cup (Protein cup) in Drosophila melanogaster [Q9VMA3]

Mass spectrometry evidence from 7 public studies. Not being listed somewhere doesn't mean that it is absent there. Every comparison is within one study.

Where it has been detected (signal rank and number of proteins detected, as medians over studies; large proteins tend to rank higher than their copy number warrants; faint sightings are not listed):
• preblastoderm embryo extract	no. 400 of 2500 (1 study)
• whole body	no. 490 of 3100 (1 study)
• testis	no. 2300 of 5700 (1 study)

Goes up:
• dissected guts of adult male Drosophila melanogaster | P. entomophila infection (16 h) vs uninfected | 2.2-fold (n=5)

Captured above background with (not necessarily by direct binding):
• anti-GFP pull-downs from ovaries of transgenic Drosophila melanogaster flies | Hrp48-GFP pull-down vs GFP alone | 8.7-fold (n=3)
• anti-GFP pull-downs from ovaries of transgenic Drosophila melanogaster flies | Vasa-GFP pull-down vs GFP alone | 4.1-fold (n=3)
• streptavidin pull-downs from testes lysates of Drosophila expressing GFP nanobody-TurboID | Cmb:GFP with GFP nanobody-TurboID vs flies without Cmb:GFP | 2.2-fold (n=3)
• nucleic acid affinity pull-downs from lysates of whole Drosophila melanogaster flies | 5' cap0 dsRNA vs 5' hydroxyl dsRNA | 9-fold (n=3)